## Sus scrofa DOK2 (Docking protein 2) [F1RMC2]

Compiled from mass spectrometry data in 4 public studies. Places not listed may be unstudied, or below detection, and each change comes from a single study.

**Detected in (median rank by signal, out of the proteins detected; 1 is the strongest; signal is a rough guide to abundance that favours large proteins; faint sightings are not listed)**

• blood plasma | #710 of 1000 (1 study)
• peripheral blood mononuclear cells | #1400 of 2800 (1 study)
• lung | #3300 of 6100 (1 study)
• lung | #2900 of 4600 (1 study)